# Pseudomonas aeruginosa ribonucleoside-diphosphate reductase (nrdJb)

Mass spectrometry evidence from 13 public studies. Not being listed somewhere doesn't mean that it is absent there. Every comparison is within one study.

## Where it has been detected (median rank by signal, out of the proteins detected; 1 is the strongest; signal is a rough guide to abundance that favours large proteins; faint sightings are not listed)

- cultured cells (Pseudomonas aeruginosa with Pseudomonas phage WCHPA-P1) [rank 570 of 3400 (1 study)]
- cultured cells [rank 840 of 3100 (8 studies, middle half 570 to 1100)]
- cultured cells (Pseudomonas aeruginosa with Pseudomonas phage phiKZ) [rank 1400 of 3000 (2 studies, 1400 to 1500)]
- intracellular in epithelial cells (Pseudomonas aeruginosa with Homo sapiens) [rank 2200 of 4200 (1 study)]

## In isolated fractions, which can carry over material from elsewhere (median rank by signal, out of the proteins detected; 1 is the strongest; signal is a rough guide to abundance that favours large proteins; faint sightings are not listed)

- cultured cells, extracellular vesicles [rank 100 of 1800 (1 study)]

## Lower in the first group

- aztreonam (4 h) vs untreated 4 h control, in Pseudomonas aeruginosa clinical isolate LESB58 grown in cation-adjusted Mueller-Hinton broth: 1.7x (n=4)
- piperacillin (4 h) vs untreated 4 h control, in Pseudomonas aeruginosa clinical isolate LESB58 grown in cation-adjusted Mueller-Hinton broth: 1.6x (n=4)
- oxaborole-resistant mutant 5 vs wild type, in Pseudomonas aeruginosa cultured in LB medium to early stationary phase: 2.9x (n=4)
- oxaborole-resistant mutant 7 vs wild type, in Pseudomonas aeruginosa cultured in LB medium to early stationary phase: 2.8x (n=4)
- oxaborole-resistant mutant 10 vs wild type, in Pseudomonas aeruginosa cultured in LB medium to early stationary phase: 2.9x (n=4)
- oxaborole-resistant mutant 11 vs wild type, in Pseudomonas aeruginosa cultured in LB medium to early stationary phase: 5.3x (n=4)

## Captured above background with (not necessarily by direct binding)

- heme probe IW39 vs DMSO, cells grown in minimal medium, in probe-labelled, biotin-enriched proteins from Pseudomonas aeruginosa PAO1 cells: 2.9x (n=4)